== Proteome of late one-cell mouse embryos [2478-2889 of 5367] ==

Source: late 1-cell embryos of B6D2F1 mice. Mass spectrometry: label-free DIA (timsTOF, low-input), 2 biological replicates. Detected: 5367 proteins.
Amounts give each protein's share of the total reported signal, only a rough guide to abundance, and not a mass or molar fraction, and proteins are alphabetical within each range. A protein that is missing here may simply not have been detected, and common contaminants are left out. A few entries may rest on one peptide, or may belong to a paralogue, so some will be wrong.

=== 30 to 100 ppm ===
* ATP-binding cassette sub-family B member 6 (Abcb6) [Q9DC29]
* ATP-binding cassette sub-family F member 2 (Abcf2) [Q99LE6]
* Protein ABHD13 (Abhd13) [Q80UX8]
* Tyrosine-protein kinase ABL2 (Abl2) [Q4JIM5]
* Acetyl-CoA carboxylase 2 (Acacb) [E9Q4Z2]
* Acyl-coenzyme A thioesterase 13 (Acot13) [Q9CQR4]
* Actin, cytoplasmic 1 (Actb) [P60710]
* ADP-ribosylhydrolase ARH3 (Adprs) [Q8CG72]
* Adenylosuccinate synthetase isozyme 1 (Adss1) [P28650]
* Protein argonaute-2 (Ago2) [Q8CJG0]
* 1-acyl-sn-glycerol-3-phosphate acyltransferase epsilon (Agpat5) [Q9D1E8]
* Protein ELYS (Ahctf1) [Q8CJF7]
* S-adenosylhomocysteine hydrolase-like protein 1 (Ahcyl1) [Q80SW1]
* A-kinase anchor protein 4 (Akap4) [Q60662]
* RAC-alpha serine/threonine-protein kinase (Akt1) [P31750]
* RNA demethylase ALKBH5 (Alkbh5) [Q3TSG4]
* Ankyrin repeat and LEM domain-containing protein 2 (Ankle2) [Q6P1H6]
* Ankyrin repeat domain-containing protein 27 (Ankrd27) [Q3UMR0]
* Anoctamin-10 (Ano10) [Q8BH79]
* Amyloid-beta A4 precursor protein-binding family A member 1 (Apba1) [B2RUJ5]
* Amyloid-beta A4 precursor protein-binding family A member 2 (Apba2) [P98084]
* Arfaptin-2 (Arfip2) [Q8K221]
* ADP-ribosylation factor-like protein 8B (Arl8b) [Q9CQW2]
* Armadillo repeat-containing protein 6 (Armc6) [Q8BNU0]
* Actin-related protein 2/3 complex subunit 1A (Arpc1a) [Q9R0Q6]
* Arf-GAP with SH3 domain, ANK repeat and PH domain-containing protein 1 (Asap1) [Q9QWY8]
* Phospholipid-transporting ATPase 11C (Atp11c) [Q9QZW0]
* V-type proton ATPase 16 kDa proteolipid subunit c (Atp6v0c) [P63082]
* ATP synthase mitochondrial F1 complex assembly factor 1 (Atpaf1) [Q811I0]
* Attractin (Atrn) [Q9WU60]
* Cell death regulator Aven (Aven) [Q9D9K3]
* BRISC and BRCA1-A complex member 2 (Babam2) [Q8K3W0]
* Breast cancer anti-estrogen resistance protein 3 homolog (Bcar3) [Q9QZK2]
* Bcl-2-like protein 1 (Bcl2l1) [Q64373]
* Baculoviral IAP repeat-containing protein 3 (Birc3) [O08863]
* UPF0696 protein C11orf68 homolog (Bles03) [Q8VD62]
* Polycomb complex protein BMI-1 (Bmi1) [P25916]
* Bone morphogenetic protein 15 (Bmp15) [Q9Z0L4]
* BMP-2-inducible protein kinase (Bmp2k) [Q91Z96]
* BCL2/adenovirus E1B 19 kDa protein-interacting protein 3-like (Bnip3l) [Q9Z2F7]
* BolA-like protein 1 (Bola1) [Q9D8S9]
* Mitotic checkpoint serine/threonine-protein kinase BUB1 (Bub1) [O08901]
* Calcium-binding tyrosine phosphorylation-regulated protein (Cabyr) [Q9D424]
* Calbindin (Calb1) [P12658]
* Macrophage-capping protein (Capg) [P24452]
* Caprin-1 (Caprin1) [Q60865]
* Caspase-8 (Casp8) [O89110]
* Chromobox protein homolog 2 (Cbx2) [P30658]
* PAT complex subunit CCDC47 (Ccdc47) [Q9D024]
* Coiled-coil domain-containing protein 50 (Ccdc50) [Q810U5]
* Cyclin-T2 (Ccnt2) [Q7TQK0]
* Platelet glycoprotein 4 (Cd36) [Q08857]
* Cell division cycle protein 20 homolog (Cdc20) [Q9JJ66]
* Parafibromin (Cdc73) [Q8JZM7]
* Cyclin-dependent kinase 9 (Cdk9) [Q99J95]
* Centromere protein V (Cenpv) [Q9CXS4]
* Ceramide synthase 2 (Cers2) [Q924Z4]
* Ceramide transfer protein (Cert1) [Q9EQG9]
* Cilia- and flagella-associated protein 74 (Cfap74) [Q3UY96]
* Chitinase domain-containing protein 1 (Chid1) [Q922Q9]
* Cold-inducible RNA-binding protein (Cirbp) [P60824]
* Cyclin-dependent kinases regulatory subunit 2 (Cks2) [P56390]
* H(+)/Cl(-) exchange transporter 5 (Clcn5) [Q9WVD4]
* CAP-Gly domain-containing linker protein 1 (Clip1) [Q922J3]
* CAP-Gly domain-containing linker protein 2 (Clip2) [Q9Z0H8]
* Polyribonucleotide 5'-hydroxyl-kinase Clp1 (Clp1) [Q99LI9]
* Lipid scramblase CLPTM1L (Clptm1l) [Q8BXA5]
* Clavesin-2 (Clvs2) [Q8BG92]
* CCHC-type zinc finger nucleic acid binding protein (Cnbp) [P53996]
* Conserved oligomeric Golgi complex subunit 4 (Cog4) [Q8R1U1]
* Collagen alpha-5(VI) chain (Col6a5) [A6H584]
* Ubiquinone biosynthesis O-methyltransferase, mitochondrial (Coq3) [Q8BMS4]
* Heme A synthase COX15 (Cox15) [Q8BJ03]
* Cytochrome c oxidase subunit 6B2 (Cox6b2) [Q80ZN9]
* Cytochrome c oxidase subunit 7C, mitochondrial (Cox7c) [P17665]
* Carboxypeptidase A4 (Cpa4) [Q6P8K8]
* Oxygen-dependent coproporphyrinogen-III oxidase, mitochondrial (Cpox) [P36552]
* Cartilage-associated protein (Crtap) [Q9CYD3]
* Cryptochrome-1 (Cry1) [P97784]
* Quinone oxidoreductase (Cryz) [P47199]
* Casein kinase II subunit alpha' (Csnk2a2) [O54833]
* Spliceosome-associated protein CWC27 homolog (Cwc27) [Q3TKY6]
* Transmembrane reductase CYB561D2 (Cyb561d2) [Q9WUE3]
* Disabled homolog 2 (Dab2) [P98078]
* Drebrin-like protein (Dbnl) [Q62418]
* DDB1- and CUL4-associated factor 1 (Dcaf1) [Q80TR8]
* Dynactin subunit 2 (Dctn2) [Q99KJ8]
* Dynactin subunit 6 (Dctn6) [Q9WUB4]
* DCN1-like protein 2 (Dcun1d2) [Q8BZJ7]
* DET1- and DDB1-associated protein 1 (Dda1) [Q9D9Z5]
* N(G),N(G)-dimethylarginine dimethylaminohydrolase 1 (Ddah1) [Q9CWS0]
* Derlin-3 (Derl3) [Q9D8K3]
* Dehydrogenase/reductase SDR family member 7B (Dhrs7b) [Q99J47]
* Divergent protein kinase domain 1A (Dipk1a) [Q9D6I7]
* Disks large homolog 1 (Dlg1) [Q811D0]
* DnaJ homolog subfamily B member 6 (Dnajb6) [O54946]
* DnaJ homolog subfamily C member 2 (Dnajc2) [P54103]
* DnaJ homolog subfamily C member 5 (Dnajc5) [P60904]
* Dedicator of cytokinesis protein 7 (Dock7) [Q8R1A4]
* Kinetochore-associated protein DSN1 homolog (Dsn1) [Q9CYC5]
* Dual specificity protein phosphatase 14 (Dusp14) [Q9JLY7]
* Enoyl-CoA hydratase domain-containing protein 3, mitochondrial (Echdc3) [Q9D7J9]
* Erythroid differentiation-related factor 1 (Edrf1) [Q6GQV7]
* Eukaryotic translation initiation factor 3 subunit D (Eif3d) [O70194]
* Eukaryotic translation initiation factor 4 gamma 3 (Eif4g3) [Q80XI3]
* ER membrane protein complex subunit 8 (Emc8) [O70378]
* Ectonucleotide pyrophosphatase/phosphodiesterase family member 5 (Enpp5) [Q9EQG7]
* Endoplasmic reticulum-Golgi intermediate compartment protein 2 (Ergic2) [Q9CR89]
* RNA-binding protein EWS (Ewsr1) [Q61545]
* Exosome complex component MTR3 (Exosc6) [Q8BTW3]
* FAS-associated factor 2 (Faf2) [Q3TDN2]
* Protein FAM118A (Fam118a) [Q91YN1]
* Protein FAM136A (Fam136a) [Q9CR98]
* Protein FAM13C (Fam13c) [Q9DBR2]
* Fatty acid synthase (Fasn) [P19096]
* F-box only protein 40 (Fbxo40) [P62932]
* F-box only protein 42 (Fbxo42) [Q6PDJ6]
* NADPH:adrenodoxin oxidoreductase, mitochondrial (Fdxr) [Q61578]
* Peptidyl-prolyl cis-trans isomerase FKBP3 (Fkbp3) [Q62446]
* Ketosamine-3-kinase (Fn3krp) [Q8K274]
* Formin-binding protein 4 (Fnbp4) [Q6ZQ03]
* Forkhead box protein K1 (Foxk1) [P42128]
* Forkhead box protein O3 (Foxo3) [Q9WVH4]
* Fascin (Fscn1) [Q61553]
* Polypeptide N-acetylgalactosaminyltransferase 1 (Galnt1) [O08912]
* Galactose-1-phosphate uridylyltransferase (Galt) [Q03249]
* Trifunctional purine biosynthetic protein adenosine-3 (Gart) [Q64737]
* Growth arrest-specific protein 6 (Gas6) [Q61592]
* Beta-1,3-galactosyl-O-glycosyl-glycoprotein beta-1,6-N-acetylglucosaminyltransferase 4 (Gcnt4) [E9Q649]
* ADP-ribosylation factor-binding protein GGA2 (Gga2) [Q6P5E6]
* ADP-ribosylation factor-binding protein GGA3 (Gga3) [Q8BMI3]
* Gap junction alpha-1 protein (Gja1) [P23242]
* Geminin (Gmnn) [O88513]
* Mannose-1-phosphate guanylyltransferase regulatory subunit alpha (Gmppa) [Q922H4]
* Guanine nucleotide-binding protein G(I)/G(S)/G(T) subunit beta-1 (Gnb1) [P62874]
* Golgin subfamily A member 4 (Golga4) [Q91VW5]
* Golgi phosphoprotein 3-like (Golph3l) [Q8R088]
* Vesicle transport protein GOT1B (Golt1b) [Q9CR60]
* Glycerol-3-phosphate acyltransferase 2, mitochondrial (Gpat2) [Q14DK4]
* Glycerol-3-phosphate dehydrogenase 1-like protein (Gpd1l) [Q3ULJ0]
* Growth factor receptor-bound protein 2 (Grb2) [Q60631]
* Transcription initiation factor IIA subunit 1 (Gtf2a1) [Q99PM3]
* GTP-binding protein 1 (Gtpbp1) [O08582]
* Glucoside xylosyltransferase 1 (Gxylt1) [Q3UHH8]
* Histone H1.1 (H1-1) [P43275]
* H-2 class I histocompatibility antigen, K-D alpha chain (H2-K1) [P01902]
* HBS1-like protein (Hbs1l) [Q69ZS7]
* 5'-deoxynucleotidase HDDC2 (Hddc2) [Q3SXD3]
* Hepatoma-derived growth factor-related protein 2 (Hdgfl2) [Q3UMU9]
* Helicase POLQ-like (Helq) [Q2VPA6]
* E3 ubiquitin-protein ligase HERC2 (Herc2) [Q4U2R1]
* Probable E3 ubiquitin-protein ligase HERC4 (Herc4) [Q6PAV2]
* Homocysteine-responsive endoplasmic reticulum-resident ubiquitin-like domain member 2 protein (Herpud2) [Q9JJC9]
* Heterogeneous nuclear ribonucleoprotein A/B (Hnrnpab) [Q99020]
* 4-hydroxyphenylpyruvate dioxygenase-like protein (Hpdl) [Q8K248]
* Hydroxysteroid dehydrogenase-like protein 2 (Hsdl2) [Q2TPA8]
* Heat shock factor protein 1 (Hsf1) [P38532]
* Protein HTATIP2 (Htatip2) [Q9Z2G9]
* Serine protease HTRA1 (Htra1) [Q9R118]
* Hydroxylysine kinase (Hykk) [Q5U5V2]
* Immediate early response 3-interacting protein 1 (Ier3ip1) [Q9CR20]
* Cation-independent mannose-6-phosphate receptor (Igf2r) [Q07113]
* Insulin-like growth factor-binding protein 3 (Igfbp3) [P47878]
* Interleukin enhancer-binding factor 3 (Ilf3) [Q9Z1X4]
* Integrin-linked kinase-associated serine/threonine phosphatase 2C (Ilkap) [Q8R0F6]
* Integrator complex subunit 13 (IntS13) [Q8QZV7]
* Integrin alpha-V (Itgav) [P43406]
* BTB/POZ domain-containing protein KCTD12 (Kctd12) [Q6WVG3]
* BTB/POZ domain-containing protein KCTD5 (Kctd5) [Q8VC57]
* 3-ketodihydrosphingosine reductase (Kdsr) [Q6GV12]
* KH homology domain-containing protein 4 (Khdc4) [Q3TCX3]
* KH domain-containing, RNA-binding, signal transduction-associated protein 1 (Khdrbs1) [Q60749]
* Uncharacterized protein KIAA2013 (Kiaa2013) [Q91X21]
* Kinesin-1 heavy chain (Kif5b) [Q61768]
* Krueppel-like factor 17 (Klf17) [Q8CFA7]
* Kelch domain-containing protein 2 (Klhdc2) [Q4G5Y1]
* Small kinetochore-associated protein (Knstrn) [Q9D9Z1]
* Importin subunit alpha-7 (Kpna6) [O35345]
* Probable leucine--tRNA ligase, mitochondrial (Lars2) [Q8VDC0]
* DNA ligase 3 (Lig3) [P97386]
* Protein lin-28 homolog B (Lin28b) [Q45KJ6]
* Lamin-B2 (Lmnb2) [P21619]
* Ligand of Numb protein X 2 (Lnx2) [Q91XL2]
* Leucine-rich repeat and calponin homology domain-containing protein 4 (Lrch4) [Q921G6]
* Leukotriene A-4 hydrolase (Lta4h) [P24527]
* Core histone macro-H2A.1 (Macroh2a1) [Q9QZQ8]
* MAD2L1-binding protein (Mad2l1bp) [Q9DCX1]
* MAP kinase-activating death domain protein (Madd) [Q80U28]
* Protein mago nashi homolog (Magoh) [P61327]
* Protein MAL2 (Mal2) [Q8BI08]
* Ensconsin (Map7) [O88735]
* Mitogen-activated protein kinase 14 (Mapk14) [P47811]
* Malonyl-CoA-acyl carrier protein transacylase, mitochondrial (Mcat) [Q8R3F5]
* Germinal-center associated nuclear protein (Mcm3ap) [Q9WUU9]
* DNA replication licensing factor MCM4 (Mcm4) [P49717]
* Mediator of RNA polymerase II transcription subunit 20 (Med20) [Q9R0X0]
* Mediator of RNA polymerase II transcription subunit 30 (Med30) [Q9CQI9]
* 7SK snRNA methylphosphate capping enzyme (Mepce) [Q8K3A9]
* Methionine aminopeptidase 1D, mitochondrial (Metap1d) [Q9CPW9]
* Methyltransferase-like 26 (Mettl26) [Q9DCS2]
* Mitofusin-1 (Mfn1) [Q811U4]
* Lysosomal dipeptide transporter MFSD1 (Mfsd1) [Q9DC37]
* Major facilitator superfamily domain-containing protein 10 (Mfsd10) [Q9D2V8]
* Alpha-1,3-mannosyl-glycoprotein 4-beta-N-acetylglucosaminyltransferase B (Mgat4b) [Q812F8]
* Methylated-DNA--protein-cysteine methyltransferase (Mgmt) [P26187]
* Multiple inositol polyphosphate phosphatase 1 (Minpp1) [Q9Z2L6]
* ER membrane protein complex subunit 5 (Mmgt1) [Q8K273]
* Methylmalonyl-CoA mutase, mitochondrial (Mmut) [P16332]
* Molybdopterin synthase catalytic subunit (Mocs2) [Q9Z223]
* MORC family CW-type zinc finger protein 3 (Morc3) [F7BJB9]
* Mortality factor 4-like protein 2 (Morf4l2) [Q9R0Q4]
* Large ribosomal subunit protein uL16m (Mrpl16) [Q99N93]
* Large ribosomal subunit protein mL41 (Mrpl41) [Q9CQN7]
* Large ribosomal subunit protein mL43 (Mrpl43) [Q99N89]
* Large ribosomal subunit protein mL53 (Mrpl53) [Q9D1H8]
* Small ribosomal subunit protein bS1m (Mrps28) [Q9CY16]
* Small ribosomal subunit protein mS31 (Mrps31) [Q61733]
* Small ribosomal subunit protein mS34 (Mrps34) [Q9JIK9]
* Myocardin-related transcription factor B (Mrtfb) [P59759]
* Metastasis-associated protein MTA3 (Mta3) [Q924K8]
* NADH-ubiquinone oxidoreductase chain 1 (Mtnd1) [P03888]
* Myelin expression factor 2 (Myef2) [Q8C854]
* Unconventional myosin-Ib (Myo1b) [P46735]
* Unconventional myosin-Va (Myo5a) [Q99104]
* NADH dehydrogenase [ubiquinone] 1 alpha subcomplex subunit 11 (Ndufa11) [Q9D8B4]
* Arginine-hydroxylase NDUFAF5, mitochondrial (Ndufaf5) [A2APY7]
* Protein arginine methyltransferase NDUFAF7, mitochondrial (Ndufaf7) [Q9CWG8]
* NADH dehydrogenase [ubiquinone] iron-sulfur protein 5 (Ndufs5) [Q99LY9]
* Protein NipSnap homolog 3B (Nipsnap3b) [Q9CQE1]
* NACHT, LRR and PYD domains-containing protein 9C (Nlrp9c) [Q66X01]
* 60S ribosomal export protein NMD3 (Nmd3) [Q99L48]
* Nitric oxide synthase 1 (Nos1) [Q9Z0J4]
* GTPase NRas (Nras) [P08556]
* Non-structural maintenance of chromosomes element 3 homolog (Nsmce3) [Q9CPR8]
* Cancer-related nucleoside-triphosphatase homolog (Ntpcr) [Q9CQA9]
* NEDD8 ultimate buster 1 (Nub1) [P54729]
* Acyl-coenzyme A diphosphatase NUDT19 (Nudt19) [P11930]
* Nuclear mitotic apparatus protein 1 (Numa1) [E9Q7G0]
* Protein numb homolog (Numb) [Q9QZS3]
* Nucleoporin NUP188 (Nup188) [Q6ZQH8]
* S-acyl fatty acid synthase thioesterase, medium chain (Olah) [Q8R197]
* Oxidative stress-responsive serine-rich protein 1 (Oser1) [Q9D722]
* Polyadenylate-binding protein 2 (Pabpn1) [Q8CCS6]
* Embryonic polyadenylate-binding protein 2 (Pabpn1l) [Q5XFR0]
* Choline-phosphate cytidylyltransferase A (Pcyt1a) [P49586]
* 2',5'-phosphodiesterase 12 (Pde12) [Q3TIU4]
* Pyruvate dehydrogenase E1 component subunit alpha, testis-specific form, mitochondrial (Pdha2) [P35487]
* [Pyruvate dehydrogenase (acetyl-transferring)] kinase isozyme 1, mitochondrial (Pdk1) [Q8BFP9]
* Peroxisomal membrane protein PEX16 (Pex16) [Q91XC9]
* PHD finger protein 13 (Phf13) [Q8K2W6]
* Phosphatidylinositol-binding clathrin assembly protein (Picalm) [Q7M6Y3]
* Phosphatidylinositol 4-phosphate 5-kinase type-1 gamma (Pip5k1c) [O70161]
* 1-phosphatidylinositol 4,5-bisphosphate phosphodiesterase gamma-2 (Plcg2) [Q8CIH5]
* 1-phosphatidylinositol 4,5-bisphosphate phosphodiesterase eta-1 (Plch1) [Q4KWH5]
* DNA polymerase beta (Polb) [Q8K409]
* DNA polymerase epsilon subunit 4 (Pole4) [Q9CQ36]
* Protein phosphatase 1F (Ppm1f) [Q8CGA0]
* Protein phosphatase 1H (Ppm1h) [Q3UYC0]
* Serine/threonine-protein phosphatase 6 regulatory subunit 3 (Ppp6r3) [Q922D4]
* Protein regulator of cytokinesis 1 (Prc1) [Q99K43]
* DNA-dependent protein kinase catalytic subunit (Prkdc) [P97313]
* Pre-mRNA-splicing factor 38B (Prpf38b) [Q80SY5]
* Protein PRRC2B (Prrc2b) [Q7TPM1]
* Protein prune homolog 2 (Prune2) [Q52KR3]
* PC4 and SFRS1-interacting protein (Psip1) [Q99JF8]
* 26S proteasome non-ATPase regulatory subunit 10 (Psmd10) [Q9Z2X2]
* Proline/serine-rich coiled-coil protein 1 (Psrc1) [Q9D0P7]
* Prostaglandin E synthase 3 (Ptges3) [Q9R0Q7]
* Prostaglandin reductase 2 (Ptgr2) [Q8VDQ1]
* Focal adhesion kinase 1 (Ptk2) [P34152]
* Transcriptional activator protein Pur-alpha (Pura) [P42669]
* Peroxisomal membrane protein 2 (Pxmp2) [P42925]
* UPF0729 protein C18orf32 homolog (Q91WE4)
* Ras-related protein Rab-23 (Rab23) [P35288]
* Ras-related protein Rab-25 (Rab25) [Q9WTL2]
* Ras-related protein Rab-35 (Rab35) [Q6PHN9]
* Ras-related protein Rab-3D (Rab3d) [P35276]
* Ras-specific guanine nucleotide-releasing factor RalGPS2 (Ralgps2) [Q9ERD6]
* RNA-binding protein Raly (Raly) [Q64012]
* RNA guanine-N7 methyltransferase activating subunit (Ramac) [Q9CQY2]
* Rap guanine nucleotide exchange factor 5 (Rapgef5) [Q8C0Q9]
* RNA binding motif protein, X-linked-like-1 (Rbmxl1) [Q91VM5]
* RNA-binding protein with multiple splicing 2 (Rbpms2) [Q8VC52]
* RING finger and CHY zinc finger domain-containing protein 1 (Rchy1) [Q9CR50]
* Retinol dehydrogenase 12 (Rdh12) [Q8BYK4]
* Receptor expression-enhancing protein 4 (Reep4) [Q8K072]
* Retroelement silencing factor 1 (Resf1) [Q5DTW7]
* Replication factor C subunit 5 (Rfc5) [Q9D0F6]
* Riboflavin kinase (Rfk) [Q8CFV9]
* Rhomboid-related protein 4 (Rhbdd1) [Q8BHC7]
* GTP-binding protein Rheb (Rheb) [Q921J2]
* E3 ubiquitin-protein ligase RNF146 (Rnf146) [Q9CZW6]
* E3 ubiquitin-protein ligase BRE1B (Rnf40) [Q3U319]
* RNA-binding protein with serine-rich domain 1 (Rnps1) [Q99M28]
* Ribose-5-phosphate isomerase (Rpia) [P47968]
* Ribosomal protein S6 kinase alpha-6 (Rps6ka6) [Q7TPS0]
* Ribosomal protein S6 kinase beta-2 (Rps6kb2) [Q9Z1M4]
* Pseudouridylate synthase RPUSD4, mitochondrial (Rpusd4) [Q9CWX4]
* Regulatory solute carrier protein family 1 member 1 (Rsc1a1) [Q9ER99]
* NAD(P)H oxidoreductase RTN4IP1, mitochondrial (Rtn4ip1) [Q924D0]
* Protein SAAL1 (Saal1) [Q9D2C2]
* SAP30-binding protein (Sap30bp) [Q02614]
* Scavenger receptor class B member 1 (Scarb1) [Q61009]
* Protein SCO2 homolog, mitochondrial (Sco2) [Q8VCL2]
* Secernin-2 (Scrn2) [Q8VCA8]
* N-terminal kinase-like protein (Scyl1) [Q9EQC5]
* Succinate dehydrogenase cytochrome b560 subunit, mitochondrial (Sdhc) [Q9CZB0]
* Epidermal retinol dehydrogenase 2 (Sdr16c5) [Q7TQA3]
* SEC14 domain and spectrin repeat-containing protein 1 (Sestd1) [Q80UK0]
* Splicing factor 3A subunit 2 (Sf3a2) [Q62203]
* Swi5-dependent recombination DNA repair protein 1 homolog (Sfr1) [Q8BP27]
* Splicing factor, suppressor of white-apricot homolog (Sfswap) [Q3USH5]
* Sphingosine-1-phosphate lyase 1 (Sgpl1) [Q8R0X7]
* SH2 domain-containing adapter protein B (Shb) [Q6PD21]
* NAD-dependent protein lipoamidase sirtuin-4, mitochondrial (Sirt4) [Q8R216]
* SKA complex subunit 3 (Ska3) [Q8C263]
* Brain mitochondrial carrier protein 1 (Slc25a14) [Q9Z2B2]
* Mitochondrial outer membrane protein SLC25A46 (Slc25a46) [Q9CQS4]
* Long-chain fatty acid transport protein 1 (Slc27a1) [Q60714]
* Long-chain fatty acid transport protein 4 (Slc27a4) [Q91VE0]
* UDP-N-acetylglucosamine transporter (Slc35a3) [Q8R1T4]
* STE20-like serine/threonine-protein kinase (Slk) [O54988]
* Stromal membrane-associated protein 2 (Smap2) [Q7TN29]
* Spermine synthase (Sms) [P97355]
* U1 small nuclear ribonucleoprotein A (Snrpa) [Q62189]
* NHP2-like protein 1 (Snu13) [Q9D0T1]
* Sorting nexin-6 (Snx6) [Q6P8X1]
* Kinetochore protein Spc25 (Spc25) [Q3UA16]
* Signal peptidase complex subunit 3 (Spcs3) [Q6ZWQ7]
* Mitochondrial inner membrane m-AAA protease component paraplegin (Spg7) [Q3ULF4]
* SPRY domain-containing protein 7 (Spryd7) [Q3TFQ1]
* Spectrin alpha chain, non-erythrocytic 1 (Sptan1) [P16546]
* SRSF protein kinase 2 (Srpk2) [O54781]
* Signal recognition particle receptor subunit alpha (Srpra) [Q9DBG7]
* Serine/arginine-rich splicing factor 2 (Srsf2) [Q62093]
* Serine/arginine-rich splicing factor 6 (Srsf6) [Q3TWW8]
* StAR-related lipid transfer protein 7, mitochondrial (Stard7) [Q8R1R3]
* Striatin-4 (Strn4) [P58404]
* Steryl-sulfatase (Sts) [P50427]
* Syntaxin-2 (Stx2) [Q00262]
* Syntaxin-6 (Stx6) [Q9JKK1]
* Syntaxin-7 (Stx7) [O70439]
* Syntaxin-8 (Stx8) [O88983]
* Surfeit locus protein 1 (Surf1) [P09925]
* Surfeit locus protein 6 (Surf6) [P70279]
* Symplekin (Sympk) [Q80X82]
* SUZ RNA-binding domain-containing (Szrd1) [Q6NXN1]
* Transforming acidic coiled-coil-containing protein 1 (Tacc1) [Q6Y685]
* RISC-loading complex subunit TARBP2 (Tarbp2) [P97473]
* Threonine--tRNA ligase, mitochondrial (Tars2) [Q3UQ84]
* TBC1 domain family member 10B (Tbc1d10b) [Q8BHL3]
* Tyrosyl-DNA phosphodiesterase 1 (Tdp1) [Q8BJ37]
* Tudor domain-containing protein 7 (Tdrd7) [Q8K1H1]
* Testis development-related protein (Tdrp) [Q8C5P7]
* Testis-expressed protein 30 (Tex30) [Q3TUU5]
* tRNA (guanine(6)-N(2))-methyltransferase THUMP3 (Thumpd3) [P97770]
* Mitochondrial import inner membrane translocase subunit Tim17-A (Timm17a) [Q9Z0V8]
* Transducin-like enhancer protein 4 (Tle4) [Q62441]
* Transmembrane emp24 domain-containing protein 1 (Tmed1) [Q3V009]
* Transmembrane emp24 domain-containing protein 3 (Tmed3) [Q78IS1]
* Putative divalent cation/proton antiporter TMEM165 (Tmem165) [P52875]
* Protein kish-A (Tmem167a) [Q9CR64]
* Transmembrane protein 209 (Tmem209) [Q8BRG8]
* Transmembrane protein 42 (Tmem42) [Q9CR22]
* Torsin-1A-interacting protein 1 (Tor1aip1) [Q921T2]
* TP53-binding protein 1 (Tp53bp1) [P70399]
* Transformer-2 protein homolog beta (Tra2b) [P62996]
* Trafficking protein particle complex subunit 12 (Trappc12) [Q8K2L8]
* Trafficking protein particle complex subunit 4 (Trappc4) [Q9ES56]
* Tripartite motif-containing protein 29 (Trim29) [Q8R2Q0]
* E3 ubiquitin-protein ligase TRIM33 (Trim33) [Q99PP7]
* E3 ubiquitin-protein ligase Trim36 (Trim36) [Q80WG7]
* tRNA (guanine(10)-N(2))-methyltransferase TRMT11 (Trmt11) [Q9CWH5]
* Multifunctional methyltransferase subunit TRM112-like protein (Trmt112) [Q9DCG9]
* Pre-rRNA-processing protein TSR2 homolog (Tsr2) [Q8C8T8]
* Tetratricopeptide repeat protein 4 (Ttc4) [Q8R3H9]
* TELO2-interacting protein 1 homolog (Tti1) [Q91V83]
* Dual specificity protein kinase TTK (Ttk) [P35761]
* Alpha-tocopherol transfer protein-like (Ttpal) [Q9D3D0]
* Tumor suppressor candidate 2 (Tusc2) [Q9WVF8]
* Golgi apparatus membrane protein TVP23 homolog B (Tvp23b) [Q9D8T4]
* Twinfilin-2 (Twf2) [Q9Z0P5]
* Ubiquitin-associated domain-containing protein 1 (Ubac1) [Q8VDI7]
* Ubiquitin-conjugating enzyme E2 A (Ube2a) [Q9Z255]
* Ubiquitin conjugation factor E4 A (Ube4a) [E9Q735]
* Ubiquitin-like protein 5 (Ubl5) [Q9EPV8]
* Putative E3 ubiquitin-protein ligase UBR7 (Ubr7) [Q8BU04]
* UBX domain-containing protein 7 (Ubxn7) [Q6P5G6]
* Protein unc-45 homolog A (Unc45a) [Q99KD5]
* Uroporphyrinogen decarboxylase (Urod) [P70697]
* UDP-glucuronic acid decarboxylase 1 (Uxs1) [Q91XL3]
* Villin-1 (Vil1) [Q62468]
* Vacuolar protein sorting-associated protein 11 homolog (Vps11) [Q91W86]
* Intermembrane lipid transfer protein VPS13A (Vps13a) [Q5H8C4]
* VPS35 endosomal protein-sorting factor-like (Vps35l) [Q8BWQ6]
* Vacuolar protein sorting-associated protein 52 homolog (Vps52) [Q8C754]
* Vacuolar protein sorting-associated protein 53 homolog (Vps53) [Q8CCB4]
* Wings apart-like protein homolog (Wapl) [Q65Z40]
* WD repeat-containing protein 47 (Wdr47) [Q8CGF6]
* WD repeat-containing protein 76 (Wdr76) [A6PWY4]
* WD and tetratricopeptide repeats protein 1 (Wdtc1) [Q80ZK9]
* WD repeat domain phosphoinositide-interacting protein 2 (Wipi2) [Q80W47]
* Exportin-4 (Xpo4) [Q9ESJ0]
* Transcriptional coactivator YAP1 (Yap1) [P46938]
* Protein YIPF5 (Yipf5) [Q9EQQ2]
* Zinc finger C2HC domain-containing protein 1A (Zc2hc1a) [Q8BJH1]
* Zinc finger CCCH domain-containing protein 14 (Zc3h14) [Q8BJ05]
* Zinc finger FYVE domain-containing protein 1 (Zfyve1) [Q810J8]
* Zinc finger MYM-type protein 4 (Zmym4) [A2A791]
* E3 SUMO-protein ligase ZNF451 (Znf451) [Q8C0P7]
* NFX1-type zinc finger-containing protein 1 (Znfx1) [Q8R151]
* Zinc finger and SCAN domain containing protein 4F (Zscan4f/Zscan4c) [Q3URS2]